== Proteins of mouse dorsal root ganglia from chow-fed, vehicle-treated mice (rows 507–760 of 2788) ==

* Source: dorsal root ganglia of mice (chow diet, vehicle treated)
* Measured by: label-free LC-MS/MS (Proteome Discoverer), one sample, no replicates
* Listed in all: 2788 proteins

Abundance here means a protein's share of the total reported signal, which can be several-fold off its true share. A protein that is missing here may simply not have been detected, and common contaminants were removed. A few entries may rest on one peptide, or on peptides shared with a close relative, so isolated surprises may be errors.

Isocitrate dehydrogenase [NADP] cytoplasmic (Idh1): 210 ppm; Actin-related protein 3 (Actr3): 210 ppm; Microtubule-associated protein 1 light chain 3 beta (Map1lc3b): 210 ppm; Eukaryotic initiation factor 4A-I (Eif4a1): 200 ppm; Caveolin-1 (Cav1): 200 ppm; Destrin (Dstn): 200 ppm; Heterogeneous nuclear ribonucleoprotein U-like protein 2 (Hnrnpul2): 200 ppm; N(G),N(G)-dimethylarginine dimethylaminohydrolase 1 (Ddah1): 200 ppm; Kininogen 1 (Kng1): 200 ppm; Phosphatidylinositol-3-phosphatase SAC1 (Sacm1l): 200 ppm; CD151 antigen (Cd151): 200 ppm; Ras and Rab interactor 2 (Rin2): 200 ppm; Glucosidase 2 subunit beta (Prkcsh): 200 ppm; Dihydropyrimidinase-related protein 5 (Dpysl5): 200 ppm; Glucose-6-phosphate isomerase (Gpi): 200 ppm; TOM1-like protein 2 (Tom1l2): 200 ppm.
Serine/threonine-protein phosphatase PP1-alpha catalytic subunit (Ppp1ca): 200 ppm; Adenylate kinase isoenzyme 1 (Ak1): 200 ppm; Reticulon-1 (Rtn1): 200 ppm; Large ribosomal subunit protein eL42 (Rpl36a): 200 ppm; Large ribosomal subunit protein eL27 (Rpl27): 200 ppm; 26S proteasome regulatory subunit 7 (Psmc2): 200 ppm; Guanine nucleotide-binding protein G(I)/G(S)/G(O) subunit gamma-2 (Gng2): 200 ppm; Epoxide hydrolase 1 (Ephx1): 200 ppm; Neutrophilic granule protein (Ngp): 190 ppm; RNA-binding protein Raly (Raly): 190 ppm; Protein kinase C and casein kinase substrate in neurons protein 1 (Pacsin1): 190 ppm; Enoyl-CoA hydratase, mitochondrial (Echs1): 190 ppm; Eukaryotic translation initiation factor 4 gamma 1 (Eif4g1): 190 ppm; Eukaryotic translation initiation factor 2 subunit 2 (Eif2s2): 190 ppm; Basal cell adhesion molecule (Bcam): 190 ppm; Protein phosphatase 3 catalytic subunit alpha (Ppp3ca): 190 ppm.
Catenin beta-1 (Ctnnb1): 190 ppm; TAR DNA-binding protein 43 (Tardbp): 190 ppm; B-cell receptor-associated protein 31 (Bcap31): 190 ppm; Protein SET (Set): 190 ppm; Nucleolar protein 3 (Nol3): 190 ppm; Somatomedin-B and thrombospondin type-1 domain-containing protein (Sbspon): 190 ppm; ATP synthase F(0) complex subunit e, mitochondrial (Atp5me): 190 ppm; KH domain-containing, RNA-binding, signal transduction-associated protein 1 (Khdrbs1): 190 ppm; Cysteine and glycine-rich protein 1 (Csrp1): 180 ppm; Membrane-associated progesterone receptor component 1 (Pgrmc1): 180 ppm; Lysosome-associated membrane glycoprotein 2 (Lamp2): 180 ppm; Proteasome subunit alpha type-6 (Psma6): 180 ppm; Ras GTPase-activating-like protein IQGAP1 (Iqgap1): 180 ppm; Microtubule-associated protein 6 (Map6): 180 ppm; Glutamine synthetase (Glul): 180 ppm; Histone H2AX (H2ax): 180 ppm.
Eukaryotic translation initiation factor 2 subunit 1 (Eif2s1): 180 ppm; NADP-dependent malic enzyme (Me1): 180 ppm; Eukaryotic translation initiation factor 3 subunit B (Eif3b): 180 ppm; Lysine--tRNA ligase (Kars1): 180 ppm; Fibroblast growth factor 1 (Fgf1): 180 ppm; Tropomodulin-2 (Tmod2): 180 ppm; Four and a half LIM domains protein 1 (Fhl1): 180 ppm; Proliferation-associated protein 2G4 (Pa2g4): 180 ppm; Methylmalonate-semialdehyde/malonate-semialdehyde dehydrogenase [acylating], mitochondrial (Aldh6a1): 180 ppm; Alpha-actinin-3 (Actn3): 170 ppm; Sodium/potassium-transporting ATPase subunit beta-1 (Atp1b1): 170 ppm; Syntaxin-binding protein 1 (Stxbp1): 170 ppm; Gap junction gamma-3 protein (Gjc3): 170 ppm; 2,4-dienoyl-CoA reductase [(3E)-enoyl-CoA-producing], mitochondrial (Decr1): 170 ppm; Neurochondrin (Ncdn): 170 ppm; Ras-related protein Rab-1B (Rab1b): 170 ppm.
Non-selective voltage-gated ion channel VDAC3 (Vdac3): 170 ppm; Very long-chain specific acyl-CoA dehydrogenase, mitochondrial (Acadvl): 170 ppm; Large ribosomal subunit protein eL36 (Rpl36): 170 ppm; Splicing factor proline/glutamine rich (polypyrimidine tract binding protein associated) (Sfpq): 170 ppm; 26S proteasome non-ATPase regulatory subunit 1 (Psmd1): 170 ppm; Sodium channel protein type 7 subunit alpha (Scn7a): 170 ppm; Hypoxia up-regulated protein 1 (Hyou1): 160 ppm; Estradiol 17-beta-dehydrogenase 11 (Hsd17b11): 160 ppm; Dihydrolipoyl dehydrogenase, mitochondrial (Dld): 160 ppm; NADH dehydrogenase [ubiquinone] flavoprotein 2, mitochondrial (Ndufv2): 160 ppm; 26S proteasome regulatory subunit 10B (Psmc6): 160 ppm; Protein kinase C (Prkca): 160 ppm; Protein disulfide isomerase Creld1 (Creld1): 160 ppm; Ubiquitin carboxyl-terminal hydrolase 14 (Usp14): 160 ppm; Thioredoxin-dependent peroxide reductase, mitochondrial (Prdx3): 160 ppm; Vacuolar protein sorting-associated protein 35 (Vps35): 160 ppm.
Prenylcysteine oxidase 1-like (Pcyox1l): 160 ppm; ELAV-like protein (Elavl2): 160 ppm; LIM and SH3 domain protein 1 (Lasp1): 160 ppm; Calponin-3 (Cnn3): 160 ppm; ADP/ATP translocase 2 (Slc25a5): 160 ppm; 1-phosphatidylinositol 4,5-bisphosphate phosphodiesterase beta-3 (Plcb3): 160 ppm; Eukaryotic translation initiation factor 3 subunit G (Eif3g): 160 ppm; Small ribosomal subunit protein uS15 (Rps13): 160 ppm; Guanine nucleotide-binding protein G(I)/G(S)/G(T) subunit beta-1 (Gnb1): 160 ppm; Hydroxymethylglutaryl-CoA synthase, cytoplasmic (Hmgcs1): 160 ppm; NADH dehydrogenase [ubiquinone] iron-sulfur protein 7, mitochondrial (Ndufs7): 160 ppm; Far upstream element-binding protein 1 (Fubp1): 150 ppm; Alpha-1-antitrypsin 1-4 (Serpina1d): 150 ppm; Kinesin-1 heavy chain (Kif5b): 150 ppm; Serine/arginine-rich splicing factor 1 (Srsf1): 150 ppm; Small ribosomal subunit protein eS26 (Rps26): 150 ppm.
Eukaryotic translation initiation factor 3 subunit A (Eif3a): 150 ppm; NSFL1 cofactor p47 (Nsfl1c): 150 ppm; Protein phosphatase inhibitor 2 (Ppp1r2): 150 ppm; Cytochrome c oxidase subunit 7A2, mitochondrial (Cox7a2): 150 ppm; Eukaryotic translation initiation factor 4 gamma, 3 (Eif4g3): 150 ppm; Guanine nucleotide-binding protein G(o) subunit alpha (Gnao1): 150 ppm; Platelet-activating factor acetylhydrolase IB subunit alpha2 (Pafah1b2): 150 ppm; Mitochondrial carrier homolog 1 (Mtch1): 150 ppm; Complement C3 (C3): 150 ppm; Transmembrane emp24 domain-containing protein 2 (Tmed2): 150 ppm; Coatomer subunit delta (Arcn1): 150 ppm; Collagen alpha-1(IV) chain (Col4a1): 150 ppm; Myosin regulatory light polypeptide 9 (Myl9): 150 ppm; CLIP-associating protein 1 (Clasp1): 150 ppm; Cytosolic acyl coenzyme A thioester hydrolase (Acot7): 150 ppm; 6-phosphogluconate dehydrogenase, decarboxylating (Pgd): 150 ppm.
Murinoglobulin-1 (Mug1): 150 ppm; Cytoplasmic dynein 1 light intermediate chain 1 (Dync1li1): 150 ppm; Neutral alpha-glucosidase AB (Ganab): 150 ppm; Microtubule-associated protein (Map2): 150 ppm; Thy-1 membrane glycoprotein (Thy1): 150 ppm; Eukaryotic translation initiation factor 3 subunit F (Eif3f): 150 ppm; Myosin-4 (Myh4): 150 ppm; Oxidation resistance protein 1 (Oxr1): 150 ppm; Protein NDRG2 (Ndrg2): 150 ppm; Calcium-dependent secretion activator 1 (Cadps): 150 ppm; Dynamin-2 (Dnm3): 150 ppm; Sodium/potassium-transporting ATPase subunit beta-3 (Atp1b3): 140 ppm; Tropomyosin beta chain (Tpm2): 140 ppm; Proteasome activator complex subunit 1 (Psme1): 140 ppm; U5 small nuclear ribonucleoprotein 200 kDa helicase (Snrnp200): 140 ppm; Zinc finger and BTB domain-containing protein 43 (Zbtb43): 140 ppm.
Mitochondrial 2-oxoglutarate/malate carrier protein (Slc25a11): 140 ppm; Gamma-adducin (Add3): 140 ppm; Small nuclear ribonucleoprotein Sm D3 (Snrpd3): 140 ppm; ELAV-like protein 1 (Elavl1): 140 ppm; 26S proteasome regulatory subunit 6A (Psmc3): 140 ppm; Proteasome subunit beta type-5 (Psmb5): 140 ppm; CD9 antigen (Cd9): 140 ppm; Polypyrimidine tract-binding protein 1 (Ptbp1): 140 ppm; DnaJ homolog subfamily A member 1 (Dnaja1): 140 ppm; Hippocalcin-like protein 1 (Hpcal1): 140 ppm; Trafficking protein particle complex subunit 6B (Trappc6b): 140 ppm; Cytochrome b-c1 complex subunit Rieske, mitochondrial (Uqcrfs1): 140 ppm; CDP-diacylglycerol--inositol 3-phosphatidyltransferase (Cdipt): 140 ppm; Heterogeneous nuclear ribonucleoprotein A1 (Hnrnpa1): 140 ppm; Beta-centractin (Actr1b): 140 ppm; MAP7 domain-containing protein 2 (Map7d2): 140 ppm.
NADH dehydrogenase [ubiquinone] iron-sulfur protein 3, mitochondrial (Ndufs3): 140 ppm; Tubulin-specific chaperone A (Tbca): 140 ppm; Flotillin (Flot2): 140 ppm; Ceruloplasmin (Cp): 140 ppm; Thioredoxin-like protein 1 (Txnl1): 140 ppm; Succinyl-CoA:3-ketoacid coenzyme A transferase 1, mitochondrial (Oxct1): 140 ppm; Alpha-1-antitrypsin 1-2 (Serpina1b): 140 ppm; TFG protein (Tfg): 140 ppm; Septin-2 (Septin2): 130 ppm; Echinoderm microtubule-associated protein-like 1 (Eml1): 130 ppm; Alpha-2-HS-glycoprotein (Ahsg): 130 ppm; Ras-related protein Rab-14 (Rab14): 130 ppm; Transmembrane emp24 domain-containing protein 10 (Tmed10): 130 ppm; SUMO-activating enzyme subunit 1 (Sae1): 130 ppm; NADH dehydrogenase [ubiquinone] 1 beta subcomplex subunit 3 (Ndufb3): 130 ppm; EH domain-containing protein 1 (Ehd1): 130 ppm.
Hydroxysteroid dehydrogenase-like protein 2 (Hsdl2): 130 ppm; Peptidyl-prolyl cis-trans isomerase FKBP2 (Fkbp2): 130 ppm; Eukaryotic translation initiation factor 3 subunit C (Eif3c): 130 ppm; Profilin-1 (Pfn1): 130 ppm; Synaptic vesicle membrane protein VAT-1 homolog (Vat1): 130 ppm; Isocitrate dehydrogenase [NAD] subunit gamma 1, mitochondrial (Idh3g): 130 ppm; Ubiquitin-like protein NEDD8 (Nedd8): 130 ppm; Polyamine-transporting ATPase 13A3 (Atp13a3): 130 ppm; Clathrin light chain (Clta): 130 ppm; Small ubiquitin-related modifier 2 (Sumo2): 130 ppm; Transcription factor BTF3 homolog 4 (Btf3l4): 130 ppm; Cytoplasmic dynein 1 light intermediate chain 2 (Dync1li2): 130 ppm; Hydroxyacyl-coenzyme A dehydrogenase, mitochondrial (Hadh): 130 ppm; AP-2 complex subunit mu (Ap2m1): 130 ppm; Proteasome subunit alpha type-7 (Psma7): 130 ppm; cAMP-dependent protein kinase type II-beta regulatory subunit (Prkar2b): 130 ppm.
BOS complex subunit NOMO1 (Nomo1): 130 ppm; N-acylneuraminate cytidylyltransferase (Cmas): 130 ppm; Isocitrate dehydrogenase (Idh3b): 130 ppm; 26S proteasome non-ATPase regulatory subunit 2 (Psmd2): 130 ppm; Protein SEC13 homolog (Sec13): 130 ppm; NADH dehydrogenase [ubiquinone] iron-sulfur protein 2, mitochondrial (Ndufs2): 130 ppm; Coatomer subunit gamma-1 (Copg1): 130 ppm; Asparagine--tRNA ligase, cytoplasmic (Nars1): 130 ppm; Cytochrome c1, heme protein, mitochondrial (Cyc1): 130 ppm; Clathrin light chain B (Cltb): 130 ppm; Chitinase-like protein 3 (Chil3): 130 ppm; Ubiquitin-conjugating enzyme E2 N (Ube2n): 130 ppm; ATP-dependent RNA helicase A (Dhx9): 130 ppm; NADH dehydrogenase [ubiquinone] 1 alpha subcomplex subunit 13 (Ndufa13): 130 ppm; Protein LYRIC (Mtdh): 130 ppm; NADH dehydrogenase [ubiquinone] iron-sulfur protein 6, mitochondrial (Ndufs6): 130 ppm.
Eukaryotic translation initiation factor 3 subunit L (Eif3l): 130 ppm; Profilin-2 (Pfn2): 120 ppm; Glycylpeptide N-tetradecanoyltransferase 1 (Nmt1): 120 ppm; Ectonucleoside triphosphate diphosphohydrolase 2 (Entpd2): 120 ppm; Histone H1.1 (H1-1): 120 ppm; Nascent polypeptide-associated complex subunit alpha, muscle-specific form (Naca): 120 ppm; Cytochrome c oxidase subunit 5B, mitochondrial (Cox5b-ps): 120 ppm; Protein S100-A13 (S100a13): 120 ppm; Fibrinogen alpha chain (Fga): 120 ppm; UDP-glucose:glycoprotein glucosyltransferase 1 (Uggt1): 120 ppm; NADH dehydrogenase [ubiquinone] 1 alpha subcomplex subunit 10, mitochondrial (Ndufa10): 120 ppm; Acetyl-CoA acetyltransferase, cytosolic (Acat2): 120 ppm; Transcriptional regulator protein Pur-beta (Purb): 120 ppm; Ubiquitin-associated protein 2-like (Ubap2l): 120 ppm; Astrocytic phosphoprotein PEA-15 (Pea15): 120 ppm; ADP-ribosylation factor 3 (Arf3): 120 ppm.
4-aminobutyrate aminotransferase, mitochondrial (Abat): 120 ppm; Proteasome subunit beta type-7 (Psmb7): 120 ppm; Alpha-actinin-1 (Actn1): 120 ppm; Gamma-soluble NSF attachment protein (Napg): 120 ppm; Tropomyosin 3, related sequence 7 (Tpm3-rs7): 120 ppm; Alanine--tRNA ligase, cytoplasmic (Aars1): 120 ppm; Fascin (Fscn1): 120 ppm; DNA damage-binding protein 1 (Ddb1): 120 ppm; Regulator of nonsense transcripts 1 (Upf1): 120 ppm; Alpha-1-antitrypsin 1-5 (Serpina1e): 120 ppm; Catenin alpha-1 (Ctnna1): 120 ppm; Pregnancy zone protein (Pzp): 120 ppm; Plasma membrane calcium-transporting ATPase 1 (Atp2b1): 120 ppm; Stalled ribosome sensor GCN1 (Gcn1): 120 ppm; Nucleosome assembly protein 1-like 1 (Nap1l1): 120 ppm; Cold shock domain-containing protein E1 (Csde1): 120 ppm.
CDGSH iron-sulfur domain-containing protein 1 (Cisd1): 120 ppm; 26S proteasome regulatory subunit 8 (Psmc5): 120 ppm; 26S proteasome regulatory subunit 4 (Psmc1): 120 ppm; Hemoglobin subunit beta-2 (Hbb-b2): 120 ppm; Ubiquitin-conjugating enzyme E2 L3 (Ube2l3): 120 ppm; Peptidyl-prolyl cis-trans isomerase FKBP3 (Fkbp3): 120 ppm; Inositol 1,4,5-trisphosphate-gated calcium channel ITPR3 (Itpr3): 120 ppm; Heat shock protein 105 kDa (Hsph1): 120 ppm; SNW domain-containing protein 1 (Snw1): 120 ppm; Glutamine--tRNA ligase (Qars1): 120 ppm; Collagen alpha-1(XI) chain (Col11a1): 120 ppm; Fermitin family homolog 2 (Fermt2): 120 ppm; Vesicle-trafficking protein SEC22b (Sec22b): 120 ppm; 3-hydroxyacyl-CoA dehydrogenase type-2 (Hsd17b10): 110 ppm; COP9 signalosome complex subunit 5 (Cops5): 110 ppm; Protein Niban 1 (Niban1): 110 ppm.
Glycerol-3-phosphate dehydrogenase 1-like protein (Gpd1l): 110 ppm; Secernin-1 (Scrn1): 110 ppm; Carboxylesterase 1C (Ces1c): 110 ppm; Ran GTPase-activating protein 1 (Rangap1): 110 ppm; Plastin-3 (Pls3): 110 ppm; Leucine-rich PPR motif-containing protein, mitochondrial (Lrpprc): 110 ppm; Heterochromatin protein 1-binding protein 3 (Hp1bp3): 110 ppm; Fibulin-5 (Fbln5): 110 ppm; Dihydropyrimidinase-related protein 1 (Crmp1): 110 ppm; Tropomyosin 3, gamma (Tpm3): 110 ppm; Eukaryotic translation initiation factor 3 subunit E (Eif3e): 110 ppm; 26S proteasome non-ATPase regulatory subunit 6 (Psmd6): 110 ppm; Eukaryotic translation initiation factor 2 subunit 3, X-linked (Eif2s3x): 110 ppm; Mitochondrial proton/calcium exchanger protein (Letm1): 110 ppm.